## Homo sapiens Netrin receptor UNC5D (UNC5D)

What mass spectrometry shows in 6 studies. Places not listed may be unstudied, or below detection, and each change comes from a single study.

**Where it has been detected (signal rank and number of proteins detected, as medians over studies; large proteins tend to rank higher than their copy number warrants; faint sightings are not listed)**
- cerebrospinal fluid — rank 790 of 1200 (2 studies, 640 to 940)
- hCMEC/D3 cells — rank 1800 of 3200 (1 study)
- prefrontal cortex — rank 5700 of 8500 (1 study)

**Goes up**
- human hiPSC-derived Ngn2-induced neurons vs human hiPSCs; Ngn2-induced neurons (18 days) vs hiPSCs: 2.9x (n=2)

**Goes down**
- human H9 embryonic stem cell-derived induced neurons at day 20 of differentiation; ATG12 knockout vs wild type: 1.5x (n=4)